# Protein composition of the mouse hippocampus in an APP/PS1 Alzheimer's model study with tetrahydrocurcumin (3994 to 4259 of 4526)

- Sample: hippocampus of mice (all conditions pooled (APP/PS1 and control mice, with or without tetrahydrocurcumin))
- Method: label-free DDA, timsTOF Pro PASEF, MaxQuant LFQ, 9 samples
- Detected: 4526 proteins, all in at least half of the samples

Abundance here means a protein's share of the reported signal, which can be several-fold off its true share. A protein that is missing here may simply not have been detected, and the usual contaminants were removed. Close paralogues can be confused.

symbol	protein_name	share (ppm)	found_in
Mul1	Mitochondrial ubiquitin ligase activator of NFKB 1	11	9/9
Myl9	Myosin regulatory light polypeptide 9	11	9/9
Tfip11	Tuftelin-interacting protein 11	11	9/9
Klhl11	Kelch-like protein 11	11	8/9
Trim33	E3 ubiquitin-protein ligase TRIM33	11	8/9
Nrip2	Nuclear receptor-interacting protein 2	11	9/9
Ube2d3/Ube2d2/Ube2d1	Ubiquitin-conjugating enzyme E2 D3	11	8/9
Selenom	Selenoprotein M	11	9/9
Agtpbp1	Cytosolic carboxypeptidase 1	11	6/9
Mta3	Metastasis-associated protein MTA3	11	9/9
Vps37a	Vacuolar protein sorting-associated protein 37A	11	9/9
Nyap2	Neuronal tyrosine-phosphorylated phosphoinositide-3-kinase adapter 2	11	9/9
Raf1	RAF proto-oncogene serine/threonine-protein kinase	11	9/9
P2rx7	P2X purinoceptor 7	11	9/9
Stt3a	Dolichyl-diphosphooligosaccharide--protein glycosyltransferase subunit STT3A	11	9/9
Tmem143	Transmembrane protein 143	11	9/9
Enpp2	Autotaxin	11	9/9
Cradd	Death domain-containing protein CRADD	11	9/9
Psmg1	Proteasome assembly chaperone 1	11	9/9
Rsu1	Ras suppressor protein 1	11	7/9
Prex2	Phosphatidylinositol 3,4,5-trisphosphate-dependent Rac exchanger 2 protein	11	9/9
Slc35f3	Solute carrier family 35 member F3	11	9/9
Prkcz	Protein kinase C zeta type	11	8/9
Trmt112	Multifunctional methyltransferase subunit TRM112-like protein	11	7/9
Sltm	SAFB-like transcription modulator	11	9/9
Pnpla6	Patatin-like phospholipase domain-containing protein 6	11	9/9
Snx14	Sorting nexin-14	11	9/9
Rtn4rl2	Reticulon-4 receptor-like 2	11	9/9
Rnps1	RNA-binding protein with serine-rich domain 1	11	6/9
Stx18	Syntaxin-18	10	9/9
Rbm10	RNA-binding protein 10	10	9/9
Celsr2	Cadherin EGF LAG seven-pass G-type receptor 2	10	9/9
Wnk3	Serine/threonine-protein kinase WNK3	10	9/9
Phlpp1	PH domain leucine-rich repeat-containing protein phosphatase 1	10	9/9
Hsd11b1	11-beta-hydroxysteroid dehydrogenase 1	10	8/9
Dennd1a	DENN domain-containing protein 1A	10	8/9
Nxf1	Nuclear RNA export factor 1	10	9/9
Tmcc3	Transmembrane and coiled-coil domain protein 3	10	9/9
Itga1	Integrin alpha-1	10	9/9
Wipi1	WD repeat domain phosphoinositide-interacting protein 1	10	9/9
Lipt2	Octanoyl-[acyl-carrier-protein]:protein N-octanoyltransferase LIPT2, mitochondrial	10	9/9
Efnb2	Ephrin-B2	10	8/9
Kcnk1	Potassium channel subfamily K member 1	10	8/9
Galnt17	Polypeptide N-acetylgalactosaminyltransferase 17	10	9/9
Vasp	Vasodilator-stimulated phosphoprotein	10	9/9
Tbl1x	F-box-like/WD repeat-containing protein TBL1X	10	9/9
Ctif	CBP80/20-dependent translation initiation factor	10	5/9
Sez6	Seizure protein 6	10	9/9
Dpp7	Dipeptidyl peptidase 2	10	7/9
Rp2	Protein XRP2	10	7/9
Map9	Microtubule-associated protein 9	10	8/9
Rexo2	Oligoribonuclease, mitochondrial	10	8/9
Zfand2b	AN1-type zinc finger protein 2B	10	7/9
Lysmd2	LysM and putative peptidoglycan-binding domain-containing protein 2	10	7/9
Man2b1	Lysosomal alpha-mannosidase	10	9/9
Clcc1	Chloride channel CLIC-like protein 1	9.9	9/9
Tsc22d1	TSC22 domain family protein 1	9.9	6/9
Trappc6b	Trafficking protein particle complex subunit 6B	9.9	6/9
Tmem201	Transmembrane protein 201	9.9	9/9
Nek9	Serine/threonine-protein kinase Nek9	9.9	9/9
Wrnip1	ATPase WRNIP1	9.9	9/9
Rmnd1	Required for meiotic nuclear division protein 1 homolog	9.9	9/9
Cmip	C-Maf-inducing protein	9.9	8/9
Msto1	Protein misato homolog 1	9.9	9/9
Adarb1	Double-stranded RNA-specific editase 1	9.9	8/9
Hax1	HCLS1-associated protein X-1	9.9	9/9
Cetn2	Centrin-2	9.8	7/9
Edc3	Enhancer of mRNA-decapping protein 3	9.8	8/9
Ptprt	Receptor-type tyrosine-protein phosphatase T	9.8	9/9
Mia2	Melanoma inhibitory activity protein 2	9.8	9/9
Ints3	Integrator complex subunit 3	9.8	9/9
Pam16	Mitochondrial import inner membrane translocase subunit TIM16	9.8	6/9
Hook1	Protein Hook homolog 1	9.8	9/9
Kcna6	Potassium voltage-gated channel subfamily A member 6	9.8	9/9
Cog3	Conserved oligomeric Golgi complex subunit 3	9.8	8/9
Gtf2f1	General transcription factor IIF subunit 1	9.7	9/9
Hddc3	Guanosine-3',5'-bis(diphosphate) 3'-pyrophosphohydrolase MESH1	9.7	8/9
Grm8	Metabotropic glutamate receptor 8	9.7	9/9
Kcnc2	Voltage-gated potassium channel KCNC2	9.7	8/9
Dhcr7	7-dehydrocholesterol reductase	9.7	6/9
Ttc9c	Tetratricopeptide repeat protein 9C	9.7	7/9
Wdsub1	WD repeat, SAM and U-box domain-containing protein 1	9.7	6/9
Commd6	COMM domain-containing protein 6	9.7	5/9
Cul9	Cullin-9	9.6	9/9
Tmem214	Transmembrane protein 214	9.6	8/9
Sdf2l1	Stromal cell-derived factor 2-like protein 1	9.6	8/9
Gtf3c4	General transcription factor 3C polypeptide 4	9.6	7/9
Mtm1	Myotubularin	9.6	8/9
Tbc1d7	TBC1 domain family member 7	9.6	9/9
Fxr2	RNA-binding protein FXR2	9.6	7/9
Ctdp1	RNA polymerase II subunit A C-terminal domain phosphatase	9.5	9/9
Edil3	EGF-like repeat and discoidin I-like domain-containing protein 3	9.5	9/9
Carmil3	Capping protein, Arp2/3 and myosin-I linker protein 3	9.5	9/9
Dstyk	Dual serine/threonine and tyrosine protein kinase	9.5	9/9
Angel2	Protein angel homolog 2	9.5	9/9
Slc26a6	Solute carrier family 26 member 6	9.5	9/9
Crlf3	Cytokine receptor-like factor 3	9.5	9/9
Lrrtm4	Leucine-rich repeat transmembrane neuronal protein 4	9.5	8/9
Supt16h	FACT complex subunit SPT16	9.5	8/9
Ublcp1	Ubiquitin-like domain-containing CTD phosphatase 1	9.5	9/9
Zwint	Outer kinetochore KNL1 complex subunit ZWINT	9.5	9/9
Ciao2b	Cytosolic iron-sulfur assembly component 2B	9.4	9/9
Enpep	Glutamyl aminopeptidase	9.4	8/9
Csnk1e	Casein kinase I isoform epsilon	9.3	8/9
Flrt2	Leucine-rich repeat transmembrane protein FLRT2	9.3	8/9
Mertk	Tyrosine-protein kinase Mer	9.3	9/9
Galns	N-acetylgalactosamine-6-sulfatase	9.3	8/9
Commd10	COMM domain-containing protein 10	9.3	9/9
Prp4k	Serine/threonine-protein kinase PRP4 homolog	9.3	6/9
Lrrtm2	Leucine-rich repeat transmembrane neuronal protein 2	9.3	9/9
Zbtb20	Zinc finger and BTB domain-containing protein 20	9.3	8/9
Nars2	Asparaginyl-tRNA synthetase	9.3	9/9
Dnajb5	DnaJ homolog subfamily B member 5	9.2	8/9
Ahctf1	Protein ELYS	9.2	9/9
Trmt61a	tRNA (adenine(58)-N(1))-methyltransferase catalytic subunit TRMT61A	9.2	9/9
Ubtd2	Ubiquitin domain-containing protein 2	9.2	8/9
Dusp15	Dual specificity protein phosphatase 15	9.2	8/9
Kcnq5	Potassium voltage-gated channel subfamily KQT member 5	9.2	5/9
Plaat3	Phospholipase A and acyltransferase 3	9.2	8/9
Itih1	Inter-alpha-trypsin inhibitor heavy chain H1	9.2	8/9
Slc25a20	Mitochondrial carnitine/acylcarnitine carrier protein	9.1	6/9
Polr2i	DNA-directed RNA polymerase II subunit RPB9	9.1	9/9
Spast	Spastin	9.1	9/9
Mapkap1	Target of rapamycin complex 2 subunit MAPKAP1	9	8/9
Wwp1	NEDD4-like E3 ubiquitin-protein ligase WWP1	9	8/9
Usp25	Ubiquitin carboxyl-terminal hydrolase 25	9	9/9
Hspa13	Heat shock 70 kDa protein 13	9	9/9
Golga5	Golgin subfamily A member 5	9	9/9
Adgrg1	Adhesion G-protein coupled receptor G1	9	9/9
Psmd10	26S proteasome non-ATPase regulatory subunit 10	9	8/9
Slc25a14	Brain mitochondrial carrier protein 1	9	7/9
Map7d1	MAP7 domain-containing protein 1	9	9/9
Gfra2	GDNF family receptor alpha-2	8.9	9/9
Vldlr	Very low-density lipoprotein receptor	8.9	9/9
Elp6	Elongator complex protein 6	8.9	6/9
Anapc4	Anaphase-promoting complex subunit 4	8.9	8/9
Mal2	Protein MAL2	8.9	7/9
Rpl27a	Large ribosomal subunit protein uL15	8.9	8/9
Gabarap	Gamma-aminobutyric acid receptor-associated protein	8.9	6/9
Ilkap	Integrin-linked kinase-associated serine/threonine phosphatase 2C	8.8	9/9
Dennd11	DENN domain-containing protein 11	8.8	7/9
Matn4	Matrilin-4	8.8	9/9
Foxk1	Forkhead box protein K1	8.8	9/9
Appbp2	Amyloid protein-binding protein 2	8.8	9/9
Npl	N-acetylneuraminate lyase	8.8	9/9
Clic1	Chloride intracellular channel protein 1	8.8	7/9
Nf2	Merlin	8.8	9/9
Q9D9H8	Mitochondrial protein C2orf69 homolog	8.7	9/9
Cnpy4	Protein canopy homolog 4	8.7	7/9
Commd7	COMM domain-containing protein 7	8.7	6/9
Csk	Tyrosine-protein kinase CSK	8.7	7/9
Ndc1	Nucleoporin NDC1	8.7	6/9
Frmd5	FERM domain-containing protein 5	8.7	8/9
Ppm1l	Protein phosphatase 1L	8.7	9/9
Q9CYI0	Protein Njmu-R1	8.7	9/9
Ganc	Neutral alpha-glucosidase C	8.7	9/9
Slitrk1	SLIT and NTRK-like protein 1	8.6	6/9
Dennd4b	DENN domain-containing protein 4B	8.6	9/9
Pisd	Phosphatidylserine decarboxylase proenzyme, mitochondrial	8.6	7/9
Mdga1	MAM domain-containing glycosylphosphatidylinositol anchor protein 1	8.6	8/9
Nup107	Nuclear pore complex protein Nup107	8.6	9/9
Spata2l	Spermatogenesis-associated protein 2-like protein	8.5	7/9
Phldb1	Pleckstrin homology-like domain family B member 1	8.5	5/9
Dennd5a	DENN domain-containing protein 5A	8.5	9/9
Lrfn2	Leucine-rich repeat and fibronectin type-III domain-containing protein 2	8.5	9/9
Prkab1	5'-AMP-activated protein kinase subunit beta-1	8.5	9/9
Pigk	GPI-anchor transamidase	8.5	9/9
Osbpl9	Oxysterol-binding protein-related protein 9	8.5	9/9
Akap1	A-kinase anchor protein 1, mitochondrial	8.5	8/9
Mto1	5-taurinomethyluridine-[tRNA] synthase subunit MTO1, mitochondrial	8.5	9/9
Glipr2	Golgi-associated plant pathogenesis-related protein 1	8.5	6/9
Ttc33	Tetratricopeptide repeat protein 33	8.4	7/9
Fbxl15	F-box/LRR-repeat protein 15	8.4	9/9
Ssh2	Protein phosphatase Slingshot homolog 2	8.4	7/9
Cplx3	Complexin-3	8.4	7/9
Coro6	Coronin-6	8.4	9/9
Stx4	Syntaxin-4	8.4	8/9
Yod1	Ubiquitin thioesterase OTU1	8.4	8/9
Ift22	Intraflagellar transport protein 22 homolog	8.4	9/9
Asph	Aspartyl/asparaginyl beta-hydroxylase	8.3	5/9
Pitpnm3	Membrane-associated phosphatidylinositol transfer protein 3	8.3	9/9
Uck1	Uridine-cytidine kinase 1	8.3	8/9
Oxnad1	Oxidoreductase NAD-binding domain-containing protein 1	8.3	9/9
Ddx20	Probable ATP-dependent RNA helicase DDX20	8.3	8/9
Gusb	Beta-glucuronidase	8.3	7/9
Mef2d	Myocyte-specific enhancer factor 2D	8.2	9/9
Gabra3	Gamma-aminobutyric acid receptor subunit alpha-3	8.2	9/9
Commd3	COMM domain-containing protein 3	8.2	9/9
Pde11a	Dual 3',5'-cyclic-AMP and -GMP phosphodiesterase 11A	8.1	9/9
Ankrd13a	Ankyrin repeat domain-containing protein 13A	8.1	9/9
Raver1	Ribonucleoprotein PTB-binding 1	8.1	8/9
Slc38a2	Sodium-coupled neutral amino acid symporter 2	8.1	7/9
Wdr24	GATOR2 complex protein WDR24	8.1	9/9
Pikfyve	1-phosphatidylinositol 3-phosphate 5-kinase	8.1	9/9
Mrpl27	Large ribosomal subunit protein bL27m	8.1	9/9
Strbp	Spermatid perinuclear RNA-binding protein	8.1	8/9
Pds5a	Sister chromatid cohesion protein PDS5 homolog A	8.1	8/9
Amigo1	Amphoterin-induced protein 1	8	7/9
Cpsf3	Cleavage and polyadenylation specificity factor subunit 3	8	9/9
Lemd3	Inner nuclear membrane protein Man1	8	9/9
Tmem222	Transmembrane protein 222	8	8/9
Lrrc75a	Leucine-rich repeat-containing protein 75A	8	9/9
Cnot10	CCR4-NOT transcription complex subunit 10	8	7/9
Alg10b	Dol-P-Glc:Glc(2)Man(9)GlcNAc(2)-PP-Dol alpha-1,2-glucosyltransferase	8	8/9
Sin3a	Paired amphipathic helix protein Sin3a	8	9/9
Arhgef10	Rho guanine nucleotide exchange factor 10	7.9	9/9
Nudt18	8-oxo-dGDP phosphatase NUDT18	7.9	9/9
Stk25	Serine/threonine-protein kinase 25	7.9	9/9
Pag1	Phosphoprotein associated with glycosphingolipid-enriched microdomains 1	7.9	7/9
Adprm	Manganese-dependent ADP-ribose/CDP-alcohol diphosphatase	7.9	7/9
Mlip	Muscular LMNA-interacting protein	7.9	9/9
Grm4	Metabotropic glutamate receptor 4	7.8	8/9
Pltp	Phospholipid transfer protein	7.8	8/9
Pald1	Paladin	7.8	9/9
Tmem94	Transmembrane protein 94	7.8	7/9
Ctu2	Cytoplasmic tRNA 2-thiolation protein 2	7.8	9/9
Hdac5	Histone deacetylase 5	7.8	8/9
Rab33a	Ras-related protein Rab-33A	7.8	6/9
Grb10	Growth factor receptor-bound protein 10	7.8	9/9
Ik	Protein Red	7.7	7/9
Timm13	Mitochondrial import inner membrane translocase subunit Tim13	7.7	9/9
Kank2	KN motif and ankyrin repeat domain-containing protein 2	7.7	9/9
Tcf25	Ribosome quality control complex subunit TCF25	7.7	7/9
Fut8	Alpha-(1,6)-fucosyltransferase	7.6	5/9
Tlnrd1	Talin rod domain-containing protein 1	7.6	7/9
Lrrc49	Leucine-rich repeat-containing protein 49	7.5	7/9
Mast4	Microtubule-associated serine/threonine-protein kinase 4	7.5	7/9
Smpdl3a	Cyclic GMP-AMP phosphodiesterase SMPDL3A	7.5	9/9
Ankrd63	Ankyrin repeat domain-containing protein 63	7.5	8/9
Myl6b	Myosin light chain 6B	7.4	7/9
Akap8	A-kinase anchor protein 8	7.4	9/9
Guf1	Translation factor Guf1, mitochondrial	7.4	9/9
Sfxn4	Sideroflexin-4	7.4	6/9
Etnppl	Ethanolamine-phosphate phospho-lyase	7.4	9/9
Wdtc1	WD and tetratricopeptide repeats protein 1	7.4	9/9
Sco2	Protein SCO2 homolog, mitochondrial	7.3	9/9
Znf330	Zinc finger protein 330	7.3	9/9
Arrb2	Beta-arrestin-2	7.3	8/9
Prkag1	5'-AMP-activated protein kinase subunit gamma-1	7.3	5/9
Ubash3b	Ubiquitin-associated and SH3 domain-containing protein B	7.3	7/9
Ube2j1	Ubiquitin-conjugating enzyme E2 J1	7.3	9/9
Sdf4	45 kDa calcium-binding protein	7.3	8/9
Ano10	Anoctamin-10	7.3	7/9
Gucy1a1	Guanylate cyclase soluble subunit alpha-1	7.3	9/9
Ccdc85a	Coiled-coil domain-containing protein 85A	7.3	9/9
Cnot3	CCR4-NOT transcription complex subunit 3	7.2	9/9
Snapin	SNARE-associated protein Snapin	7.2	7/9
Ybx3	Y-box-binding protein 3	7.2	8/9
Rpap3	RNA polymerase II-associated protein 3	7.2	8/9
Bicd1	Protein bicaudal D homolog 1	7.1	8/9
Ndufaf6	NADH dehydrogenase (ubiquinone) complex I, assembly factor 6	7.1	8/9
Smpd4	Sphingomyelin phosphodiesterase 4	7.1	8/9
Snx19	Sorting nexin-19	7.1	7/9
Cpeb2	Cytoplasmic polyadenylation element-binding protein 2	7.1	9/9
Neto1	Neuropilin and tolloid-like protein 1	7.1	9/9
Dvl1	Segment polarity protein dishevelled homolog DVL-1	7	8/9
Cyp7b1	Cytochrome P450 7B1	7	9/9
Tbc1d1	TBC1 domain family member 1	7	5/9
Elac1	Zinc phosphodiesterase ELAC protein 1	7	9/9
Slc39a6	Zinc transporter ZIP6	7	7/9
Scrg1	Scrapie-responsive protein 1	7	9/9
Cpsf1	Cleavage and polyadenylation specificity factor subunit 1	7	7/9
Sh3rf1	E3 ubiquitin-protein ligase SH3RF1	7	7/9
Cntnap5a/Cntnap5b	Contactin-associated protein like 5-1	6.9	9/9
Ube2g2	Ubiquitin-conjugating enzyme E2 G2	6.9	8/9
Tmed4	Transmembrane emp24 domain-containing protein 4	6.9	6/9